MRPL22 39S ribosomal protein L22, mitochondrial in Gallus gallus

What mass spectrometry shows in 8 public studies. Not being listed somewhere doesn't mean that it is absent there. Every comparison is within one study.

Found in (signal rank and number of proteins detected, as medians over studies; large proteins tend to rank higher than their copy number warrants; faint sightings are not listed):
- midbrain; no. 760 of 5800 (1 study)
- liver; no. 1100 of 5300 (1 study)
- DT40 cells; no. 2300 of 5100 (2 studies, 1800 to 2700)
- chondrogenic micromass culture; no. 2800 of 5900 (1 study)
- bursa of Fabricius (Gallus gallus with Reticuloendotheliosis virus); no. 3100 of 5600 (1 study)
- brain; no. 4300 of 6300 (1 study)

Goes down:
- day 15 vs day 1 of chondrogenic culture, in chondrogenic micromass cultures from chicken embryonic limb bud chondroprogenitor cells: 2× (n=3)

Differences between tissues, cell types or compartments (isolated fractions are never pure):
- migrasomes (trypsin) vs cell body, in Gallus gallus embryo cells: 2.1× higher (n=2)